# Golgi SNAP receptor complex member 2 (Gosr2) in Rattus norvegicus

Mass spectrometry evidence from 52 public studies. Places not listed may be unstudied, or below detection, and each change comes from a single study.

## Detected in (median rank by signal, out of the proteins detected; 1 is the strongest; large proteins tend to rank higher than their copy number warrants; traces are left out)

RCS cells — no. 800 of 3400 (1 study)
frontal cortex — no. 1300 of 4800 (1 study)
bone marrow mesenchymal stromal cells — no. 1700 of 7300 (1 study)
INS-1E cells — no. 1700 of 6300 (2 studies, 1600 to 1800)
cardiac fibroblasts — no. 1100 of 2800 (1 study)
atrial cardiomyocytes — no. 1500 of 4400 (1 study)
cultured neuronal cells — no. 2000 of 6300 (1 study)
cardiomyocytes — no. 1500 of 3500 (2 studies, 1000 to 1900)
INS-1 832/13 cells — no. 1400 of 3200 (1 study)
liver — no. 1600 of 3500 (8 studies, middle half 1400 to 1900)
spermatids — no. 1900 of 4200 (1 study)
kidney tubules — no. 2300 of 5900 (1 study)
hippocampus — no. 2600 of 8000 (3 studies, 2500 to 4000)
cortical neurons — no. 2000 of 4700 (1 study)
lung — no. 2700 of 7600 (2 studies, 2500 to 2800)
submandibular gland — no. 2100 of 4700 (1 study)
Sertoli cells — no. 2100 of 4400 (1 study)
glomerulus — no. 2500 of 6200 (1 study)
spinal cord — no. 2400 of 5500 (4 studies, 1100 to 3500)
brain — no. 2600 of 6100 (2 studies, 2000 to 3200)
prostate — no. 2100 of 3900 (1 study)
kidney — no. 2800 of 6500 (2 studies, 2600 to 3000)
medial amygdala — no. 2400 of 4500 (1 study)
spermatocytes — no. 2300 of 4300 (1 study)
NR8383 cells — no. 2800 of 6000 (1 study)
neurointermediate lobe of pituitary — no. 3200 of 7400 (2 studies, 3000 to 3400)
heart — no. 2500 of 4200 (3 studies, 1300 to 4100)
heart left ventricle — no. 2300 of 3400 (1 study)
left atrium — no. 3000 of 5600 (1 study)
INS-1 cells — no. 2800 of 5000 (1 study)
thymus — no. 2600 of 3800 (1 study)
left ventricle — no. 3100 of 5400 (1 study)
testis — no. 3200 of 5600 (1 study)
right atrium — no. 3300 of 5700 (1 study)
cerebellum molecular layer — no. 3100 of 5100 (1 study)
right ventricle — no. 3200 of 5300 (1 study)
cerebellar white matter — no. 3100 of 4900 (1 study)

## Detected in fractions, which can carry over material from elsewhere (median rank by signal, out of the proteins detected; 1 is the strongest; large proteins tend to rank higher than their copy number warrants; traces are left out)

L6 myoblasts, membranes — no. 860 of 6200 (1 study)
INS-1E cells, membranes — no. 1100 of 9300 (1 study)
brain, synaptic vesicles — no. 680 of 3200 (1 study)
liver, microsomes — no. 990 of 5400 (1 study)

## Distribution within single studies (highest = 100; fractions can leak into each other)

fractions of INS-1E cells: membranes 100, whole 58, nucleus 30, cytoplasm 3

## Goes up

angiotumoroids of primary rat breast tumor cells co-cultured with adipose-derived microvascular fragments in low-attachment culture vs spheroids of primary rat breast tumor cells grown in low-attachment culture; angiotumoroid (tumor cells plus microvascular fragments) vs tumor cell spheroid: 1.6-fold (n=4)

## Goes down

membrane-enriched fraction of rat L6 myoblast cell line differentiated into myotubes; 7-day myotubes vs undifferentiated myoblasts: 1.4-fold (n=3)

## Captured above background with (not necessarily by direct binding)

streptavidin pull-downs of pacSph-labelled sphingolipid-protein complexes from Sgpl1-knockout rat Ins1E cells; UV crosslinking vs no UV, after pacSph labelling: 4.2-fold (n=4, technical repeats)

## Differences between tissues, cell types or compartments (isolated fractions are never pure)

femoral bone tissue of rats; defect callus with scaffold vs contralateral bone, diabetic rats, 21 days: 1.3-fold higher (n=4)
Rattus norvegicus INS-1E cells; cytoplasm vs total lysate: 25-fold lower (n=3)
Rattus norvegicus INS-1E cells; nucleus vs total lysate: 2.1-fold lower (n=3)